**PLEOSDRAFT_1014657 2,5-diamino-6-ribosylamino-4(3H)-pyrimidinone 5'-phosphate reductase in Pleurotus ostreatus [A0A067P5Q0]**

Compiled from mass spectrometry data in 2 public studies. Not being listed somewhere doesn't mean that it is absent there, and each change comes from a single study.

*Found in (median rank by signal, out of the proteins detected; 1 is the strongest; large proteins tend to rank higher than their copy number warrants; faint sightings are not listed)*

- cultured cells | #2600 of 3900 (1 study)

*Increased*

- xylose only vs glucose only as carbon source, in Pleurotus ostreatus mycelium grown in submerged culture: 1.6× (n=2)
- 30% glucose/70% xylose vs glucose only as carbon source, in Pleurotus ostreatus mycelium grown in submerged culture: 1.7× (n=2)